Proteome of stationary-phase Pseudomonas aeruginosa strain A grown in Mueller–Hinton broth (1 to 311 of 1871)

Pseudomonas aeruginosa was grown overnight in cation-adjusted Mueller–Hinton broth until it reached stationary phase, and whole cells were harvested before any antibiotic was added. Strain A is one of three strains studied: the laboratory reference strain PAO1 and two clinical isolates from chronic venous leg ulcers. Which of the three it is was not specified. Proteins were measured by label-free shotgun proteomics.

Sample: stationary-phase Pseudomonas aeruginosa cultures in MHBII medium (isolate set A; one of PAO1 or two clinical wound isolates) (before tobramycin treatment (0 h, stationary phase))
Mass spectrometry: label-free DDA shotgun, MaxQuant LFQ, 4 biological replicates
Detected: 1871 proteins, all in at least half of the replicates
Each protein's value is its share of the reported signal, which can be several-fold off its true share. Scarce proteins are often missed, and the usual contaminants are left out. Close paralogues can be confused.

groEL Chaperonin GroEL: 44000 ppm
oprF Outer membrane porin F: 29000 ppm
tufA Elongation factor Tu: 28000 ppm
chiC Chitinase: 17000 ppm
hupB DNA-binding protein HU-beta: 14000 ppm
icmP Insulin-cleaving metalloproteinase outer membrane protein: 12000 ppm
PA3529 Probable peroxidase: 12000 ppm
hpd 4-hydroxyphenylpyruvate dioxygenase: 11000 ppm
dnaK Chaperone protein DnaK: 10000 ppm
icd Isocitrate dehydrogenase: 9800 ppm
rpoC DNA-directed RNA polymerase subunit beta': 9300 ppm
arcB Ornithine carbamoyltransferase, catabolic: 9300 ppm
oprI Major outer membrane lipoprotein: 9100 ppm
atpA ATP synthase subunit alpha: 8900 ppm
fliC B-type flagellin: 8600 ppm
rpoB DNA-directed RNA polymerase subunit beta: 8300 ppm
PA3309 UspA domain-containing protein: 8200 ppm
ahpC Alkyl hydroperoxide reductase C: 7900 ppm
fusA Elongation factor G 1: 7900 ppm
arcA Arginine deiminase: 7600 ppm
atpD ATP synthase subunit beta: 7500 ppm
lpdG Dihydrolipoyl dehydrogenase: 7400 ppm
fptA Fe(3+)-pyochelin receptor: 7200 ppm
aceE Pyruvate dehydrogenase E1 component: 7100 ppm
PA5178 Potassium binding protein Kbp: 7000 ppm
PA0588 PrkA AAA domain-containing protein: 6900 ppm
pchE Pyochelin synthetase PchE: 6900 ppm
gdhB NAD-specific glutamate dehydrogenase: 6600 ppm
mvaT MvaT: 6400 ppm
fumC2 Fumarate hydratase class II 2: 6400 ppm
sucC Succinate--CoA ligase [ADP-forming] subunit beta: 6000 ppm
bkdB Lipoamide acyltransferase component of branched-chain alpha-keto acid dehydrogenase complex: 5700 ppm
rpsA Small ribosomal subunit protein bS1: 5100 ppm
pal Peptidoglycan-associated lipoprotein: 4900 ppm
PA5312 Probable aldehyde dehydrogenase: 4900 ppm
mmsA Methylmalonate-semialdehyde dehydrogenase [acylating]: 4800 ppm
htpG Chaperone protein HtpG: 4700 ppm
groES Co-chaperonin GroES: 4600 ppm
sdhA Succinate dehydrogenase flavoprotein subunit: 4500 ppm
rpsC Small ribosomal subunit protein uS3: 4400 ppm
bkdA1 2-oxoisovalerate dehydrogenase subunit alpha: 4300 ppm
PA2634 Isocitrate lyase: 4200 ppm
sucB Dihydrolipoyllysine-residue succinyltransferase component of 2-oxoglutarate dehydrogenase complex: 4100 ppm
rplL Large ribosomal subunit protein bL12: 4100 ppm
putA Bifunctional protein PutA: 4000 ppm
sucD Succinate--CoA ligase [ADP-forming] subunit alpha: 3800 ppm
sucA 2-oxoglutarate dehydrogenase (E1 subunit): 3800 ppm
oprG Outer membrane protein OprG: 3800 ppm
aceF Dihydrolipoyllysine-residue acetyltransferase component of pyruvate dehydrogenase complex: 3700 ppm
hmgA Homogentisate 1,2-dioxygenase: 3700 ppm
glnA Glutamine synthetase: 3600 ppm
gltA Citrate synthase: 3500 ppm
oprD Porin D: 3500 ppm
ppsA Phosphoenolpyruvate synthase: 3400 ppm
phaF Polyhydroxyalkanoate synthesis protein PhaF: 3400 ppm
rplB Large ribosomal subunit protein uL2: 3400 ppm
rpsD Small ribosomal subunit protein uS4: 3300 ppm
pchF Pyochelin synthetase PchF: 3300 ppm
PA2393 Probable dipeptidase: 3200 ppm
PA0459 Probable ClpA/B protease ATP binding subunit: 3200 ppm
rplA Large ribosomal subunit protein uL1: 3200 ppm
rpoA DNA-directed RNA polymerase subunit alpha: 3200 ppm
pnp Polyribonucleotide nucleotidyltransferase: 3100 ppm
ahcY Adenosylhomocysteinase: 3100 ppm
pilA Type IV major pilin protein PilA: 3000 ppm
atpF ATP synthase subunit b: 3000 ppm
etfA Electron transfer flavoprotein subunit alpha: 2900 ppm
pepA Cytosol aminopeptidase: 2800 ppm
oprE Anaerobically-induced outer membrane porin OprE: 2800 ppm
acpP1 Acyl carrier protein 1: 2700 ppm
rpsB Small ribosomal subunit protein uS2: 2700 ppm
pvdL PvdL: 2700 ppm
fpvA Ferripyoverdine receptor: 2600 ppm
clpB Chaperone protein ClpB: 2600 ppm
rplY Large ribosomal subunit protein bL25: 2600 ppm
ilvC Ketol-acid reductoisomerase (NADP(+)): 2600 ppm
rpsG Small ribosomal subunit protein uS7: 2600 ppm
lpdV Dihydrolipoyl dehydrogenase: 2600 ppm
PA1041 Probable outer membrane protein: 2600 ppm
rplJ Large ribosomal subunit protein uL10: 2500 ppm
davT 5-aminovalerate aminotransferase DavT: 2500 ppm
atoB Acetyl-CoA acetyltransferase: 2500 ppm
tsf Elongation factor Ts: 2500 ppm
acnB Aconitate hydratase B: 2500 ppm
PA4352 UspA domain-containing protein: 2500 ppm
etfB Electron transfer flavoprotein subunit beta: 2400 ppm
PA2815 Probable acyl-CoA dehydrogenase: 2400 ppm
PA3001 Glyceraldehyde-3-phosphate dehydrogenase: 2400 ppm
phhC Aromatic-amino-acid aminotransferase: 2400 ppm
PA4222 Probable ATP-binding component of ABC transporter: 2400 ppm
PA4495 DUF541 domain-containing protein: 2400 ppm
rplE Large ribosomal subunit protein uL5: 2400 ppm
lptF Lipotoxon F, LptF: 2300 ppm
PA2760 Probable outer membrane protein: 2300 ppm
PA0745 Probable enoyl-CoA hydratase/isomerase: 2300 ppm
arcC Carbamate kinase: 2300 ppm
fahA Fumarylacetoacetase: 2300 ppm
rplD Large ribosomal subunit protein uL4: 2300 ppm
PA4078 Probable nonribosomal peptide synthetase: 2300 ppm
oprC Putative copper transport outer membrane porin OprC: 2300 ppm
oprH PhoP/Q and low Mg2+ inducible outer membrane protein H1: 2300 ppm
glcB Malate synthase G: 2300 ppm
PA0962 Probable dna-binding stress protein: 2200 ppm
pctA Methyl-accepting chemotaxis protein PctA: 2200 ppm
PA3940 Probable DNA binding protein: 2100 ppm
davD Glutarate-semialdehyde dehydrogenase: 2100 ppm
clpP2 ATP-dependent Clp protease proteolytic subunit 2: 2100 ppm
rpsM Small ribosomal subunit protein uS13: 2100 ppm
PA1053 Glycine zipper 2TM domain-containing protein: 2100 ppm
tpx Thiol peroxidase: 2000 ppm
oprM Outer membrane protein OprM: 2000 ppm
carB Carbamoyl phosphate synthase large chain: 2000 ppm
PA4595 Probable ATP-binding component of ABC transporter: 2000 ppm
PA2553 Probable acyl-CoA thiolase: 2000 ppm
guaB Inosine-5-monophosphate dehydrogenase: 2000 ppm
rplM Large ribosomal subunit protein uL13: 1900 ppm
pvdD Pyoverdine synthetase D: 1900 ppm
rne Ribonuclease E: 1900 ppm
PA1159 Probable cold-shock protein: 1900 ppm
hutU Urocanate hydratase: 1900 ppm
rplF Large ribosomal subunit protein uL6: 1900 ppm
hflK Protein HflK: 1800 ppm
PA4223 Probable ATP-binding component of ABC transporter: 1800 ppm
PA0399 Cystathionine beta-synthase: 1800 ppm
rpsE Small ribosomal subunit protein uS5: 1800 ppm
secA Protein translocase subunit SecA: 1800 ppm
ilvE Branched-chain-amino-acid aminotransferase: 1700 ppm
fba Fructose-bisphosphate aldolase: 1700 ppm
aspS Aspartate--tRNA(Asp/Asn) ligase: 1700 ppm
prpD Propionate catabolic protein PrpD: 1700 ppm
mexA Multidrug resistance protein MexA: 1700 ppm
rpmB Large ribosomal subunit protein bL28: 1700 ppm
rplS Large ribosomal subunit protein bL19: 1700 ppm
ansB Glutaminase-asparaginase: 1700 ppm
accC Biotin carboxylase: 1700 ppm
rplN Large ribosomal subunit protein uL14: 1700 ppm
PA3040 DUF883 domain-containing protein: 1700 ppm
ndk Nucleoside diphosphate kinase: 1700 ppm
rpsF Small ribosomal subunit protein bS6: 1700 ppm
rpsJ Small ribosomal subunit protein uS10: 1600 ppm
infB Translation initiation factor IF-2: 1600 ppm
atpG ATP synthase gamma chain: 1600 ppm
rplV Large ribosomal subunit protein uL22: 1600 ppm
purA Adenylosuccinate synthetase: 1600 ppm
rplC Large ribosomal subunit protein uL3: 1600 ppm
PA3031 Lipoprotein YgdI/YgdR-like SH3-like domain-containing protein: 1600 ppm
rplO Large ribosomal subunit protein uL15: 1600 ppm
rplK Large ribosomal subunit protein uL11: 1600 ppm
mmsB 3-hydroxyisobutyrate dehydrogenase: 1600 ppm
algP Transcriptional regulatory protein AlgP: 1600 ppm
bkdA2 2-oxoisovalerate dehydrogenase subunit beta: 1600 ppm
hupA DNA-binding protein HU-alpha: 1600 ppm
PA5339 RidA family protein: 1500 ppm
PA3349 Probable chemotaxis protein: 1500 ppm
metK S-adenosylmethionine synthase: 1500 ppm
rpsI Small ribosomal subunit protein uS9: 1500 ppm
minD Site-determining protein: 1500 ppm
rplR Large ribosomal subunit protein uL18: 1500 ppm
grpE Protein GrpE: 1500 ppm
phhB Pterin-4-alpha-carbinolamine dehydratase: 1500 ppm
prpC Citrate synthase: 1500 ppm
spuC Putrescine--pyruvate aminotransferase: 1500 ppm
PA3262 Peptidyl-prolyl cis-trans isomerase: 1500 ppm
PA2402 Probable non-ribosomal peptide synthetase: 1400 ppm
hflC Protein HflC: 1400 ppm
acsA1 Acetyl-coenzyme A synthetase 1: 1400 ppm
eno Enolase: 1400 ppm
tig Trigger factor: 1400 ppm
PA0456 Probable cold-shock protein: 1400 ppm
PA1833 Probable oxidoreductase: 1400 ppm
gyrA DNA gyrase subunit A: 1400 ppm
nusA Transcription termination/antitermination protein NusA: 1400 ppm
PA5046 Malic enzyme: 1300 ppm
rplI Large ribosomal subunit protein bL9: 1300 ppm
pyrG CTP synthase: 1300 ppm
sdhB Succinate dehydrogenase (B subunit): 1300 ppm
PA0122 Hemolysin: 1300 ppm
rpsH Small ribosomal subunit protein uS8: 1300 ppm
amiE Aliphatic amidase: 1300 ppm
hemB Delta-aminolevulinic acid dehydratase: 1300 ppm
wbpA UDP-N-acetyl-D-glucosamine 6-dehydrogenase: 1300 ppm
PA4372 Imelysin-like domain-containing protein: 1300 ppm
PA0269 Alkyl hydroperoxide reductase AhpD: 1300 ppm
ibpA Heat-shock protein IbpA: 1300 ppm
cysB Transcriptional regulator CysB: 1200 ppm
lpxC UDP-3-O-acyl-N-acetylglucosamine deacetylase: 1200 ppm
aspC Aspartate aminotransferase: 1200 ppm
lptD LPS-assembly protein LptD: 1200 ppm
fimV Motility hub protein FimV: 1200 ppm
rplP Large ribosomal subunit protein uL16: 1200 ppm
pykA Pyruvate kinase: 1200 ppm
fadB Fatty acid oxidation complex subunit alpha: 1200 ppm
dnaN Beta sliding clamp: 1200 ppm
rplQ Large ribosomal subunit protein bL17: 1200 ppm
rplU Large ribosomal subunit protein bL21: 1200 ppm
acnA Aconitate hydratase A: 1200 ppm
pvdJ PvdJ: 1200 ppm
mcpN Methyl-accepting chemotaxis protein McpN: 1100 ppm
rplT Large ribosomal subunit protein bL20: 1100 ppm
rpsP Small ribosomal subunit protein bS16: 1100 ppm
idh Isocitrate dehydrogenase: 1100 ppm
mexB Multidrug resistance protein MexB: 1100 ppm
purL Phosphoribosylformylglycinamidine synthase: 1100 ppm
gcdH Glutaryl-CoA dehydrogenase: 1100 ppm
adhA Alcohol dehydrogenase: 1100 ppm
ppk Polyphosphate kinase: 1100 ppm
tktA Transketolase: 1100 ppm
fleQ Transcriptional regulator FleQ: 1100 ppm
rpsQ Small ribosomal subunit protein uS17: 1100 ppm
maeA NAD-dependent malic enzyme: 1100 ppm
mcpB Methyl-accepting chemotaxis protein McpB: 1100 ppm
rplX Large ribosomal subunit protein uL24: 1100 ppm
rpmC Large ribosomal subunit protein uL29: 1000 ppm
serA D-3-phosphoglycerate dehydrogenase: 1000 ppm
pagL Lipid A deacylase PagL: 1000 ppm
proS Proline--tRNA ligase: 1000 ppm
argG Argininosuccinate synthase: 1000 ppm
PA4441 Z-ring associated protein G: 1000 ppm
pepN Aminopeptidase N: 1000 ppm
pilF Type IV pilus assembly protein PilF: 1000 ppm
rpsR Small ribosomal subunit protein bS18: 1000 ppm
PA1202 Probable hydrolase: 1000 ppm
pvdE Pyoverdine biosynthesis protein PvdE: 990 ppm
PA4842 DUF2333 family protein: 980 ppm
pilJ Protein PilJ: 980 ppm
trxA Thioredoxin: 980 ppm
opr86 Outer membrane protein assembly factor BamA: 980 ppm
alaS Alanine--tRNA ligase: 970 ppm
PA1288 Probable outer membrane protein: 960 ppm
spuI Probable glutamine synthetase: 950 ppm
ftnA Bacterial ferritin: 950 ppm
aspA Aspartate ammonia-lyase: 950 ppm
ppiD Peptidylprolyl isomerase: 950 ppm
ambE AMB antimetabolite synthetase AmbE: 930 ppm
pvdP PvdP: 930 ppm
PA4431 Ubiquinol-cytochrome c reductase iron-sulfur subunit: 930 ppm
rpsS Small ribosomal subunit protein uS19: 920 ppm
fabG 3-oxoacyl-[acyl-carrier-protein] reductase FabG: 920 ppm
sthA Soluble pyridine nucleotide transhydrogenase: 910 ppm
leuS Leucine--tRNA ligase: 880 ppm
PA2069 Probable carbamoyl transferase: 870 ppm
hemL Glutamate-1-semialdehyde 2,1-aminomutase: 870 ppm
lptE LPS-assembly lipoprotein LptE: 850 ppm
ribB 3,4-dihydroxy-2-butanone 4-phosphate synthase: 850 ppm
rmlB dTDP-glucose 4,6-dehydratase: 850 ppm
PA4639 Lipoprotein: 840 ppm
PA1011 Outer membrane protein assembly factor BamC: 840 ppm
ribH 6,7-dimethyl-8-ribityllumazine synthase: 840 ppm
gyrB DNA gyrase subunit B: 840 ppm
PA2575 Nitroreductase domain-containing protein: 840 ppm
katA Catalase A: 840 ppm
osmE Osmotically inducible lipoprotein OsmE: 830 ppm
cysNC Bifunctional enzyme CysN/CysC: 830 ppm
efp Elongation factor P: 830 ppm
accB Biotin carboxyl carrier protein of acetyl-CoA carboxylase: 820 ppm
mqo2 Probable malate:quinone oxidoreductase 2: 820 ppm
PA0070 Glycine zipper domain-containing protein: 820 ppm
dacC D-ala-D-ala-carboxypeptidase: 820 ppm
prs Ribose-phosphate pyrophosphokinase: 820 ppm
PA5258 Heme biosynthesis operon protein HemX: 820 ppm
PA4423 Penicillin-binding protein activator: 810 ppm
PA0400 Probable cystathionine gamma-lyase: 810 ppm
PA3723 Probable FMN oxidoreductase: 810 ppm
ppiB Peptidyl-prolyl cis-trans isomerase: 800 ppm
algR Positive alginate biosynthesis regulatory protein: 800 ppm
rpoD RNA polymerase sigma factor RpoD: 800 ppm
pchG Pyochelin biosynthetic protein PchG: 800 ppm
fadD1 Long-chain-fatty-acid--CoA ligase: 790 ppm
atpC ATP synthase epsilon chain: 780 ppm
metG Methionine--tRNA ligase: 780 ppm
pckA Phosphoenolpyruvate carboxykinase (ATP): 770 ppm
lon Lon protease: 770 ppm
PA0833 OmpA-like domain-containing protein: 770 ppm
fumC1 Fumarate hydratase class II 1: 770 ppm
pvdH L-2,4-diaminobutyrate:2-ketoglutarate 4-aminotransferase, PvdH: 760 ppm
ftsA Cell division protein FtsA: 760 ppm
mreB Rod shape-determining protein MreB: 760 ppm
rpsK Small ribosomal subunit protein uS11: 750 ppm
PA2667 MvaT DNA-binding domain-containing protein: 750 ppm
speC Ornithine decarboxylase: 750 ppm
phuR Heme/hemoglobin uptake outer membrane receptor PhuR: 740 ppm
rpsL Small ribosomal subunit protein uS12: 740 ppm
PA3450 Probable antioxidant protein: 740 ppm
guaA GMP synthase [glutamine-hydrolyzing]: 740 ppm
PA4974 Probable outer membrane protein: 730 ppm
pvdF Pyoverdine synthetase F: 730 ppm
ubiE Ubiquinone/menaquinone biosynthesis C-methyltransferase UbiE: 720 ppm
pheT Phenylalanine--tRNA ligase beta subunit: 720 ppm
PA4199 Probable acyl-CoA dehydrogenase: 720 ppm
pvdA L-ornithine N(5)-monooxygenase: 720 ppm
PA1458 Probable two-component sensor: 720 ppm
wbpI UDP-2,3-diacetamido-2,3-dideoxy-D-glucuronate 2-epimerase: 710 ppm
lysS Lysine--tRNA ligase: 710 ppm
PA3731 PspA/IM30 family protein: 700 ppm
accA Acetyl-coenzyme A carboxylase carboxyl transferase subunit alpha: 700 ppm
PA0423 UPF0312 protein PA0423: 690 ppm
ftsH ATP-dependent zinc metalloprotease FtsH: 690 ppm
PA3729 Flotillin family protein: 690 ppm
fur Ferric uptake regulation protein: 680 ppm
PA1772 Putative 4-hydroxy-4-methyl-2-oxoglutarate aldolase: 680 ppm
purF Amidophosphoribosyltransferase: 680 ppm
rnr Ribonuclease R: 670 ppm
clpX ATP-dependent Clp protease ATP-binding subunit ClpX: 670 ppm
rho Transcription termination factor Rho: 670 ppm
infC Translation initiation factor IF-3: 670 ppm
dnaJ Chaperone protein DnaJ: 670 ppm
PA5245 Glyoxalase: 660 ppm
PA0744 Probable enoyl-CoA hydratase/isomerase: 650 ppm
hslU ATP-dependent protease ATPase subunit HslU: 650 ppm
thrC Threonine synthase: 650 ppm
argS Arginine--tRNA ligase: 640 ppm

Besides chaperones, translation factors and the major porin OprF, the most abundant proteins include the pyochelin siderophore receptor FptA and synthetase PchE, which is consistent with iron limitation. The arginine deiminase pathway enzymes ArcA and ArcB are also abundant, as are the tyrosine catabolism enzymes Hpd and HmgA. Both patterns are typical of stationary-phase cultures. The chitinase ChiC ranks fourth.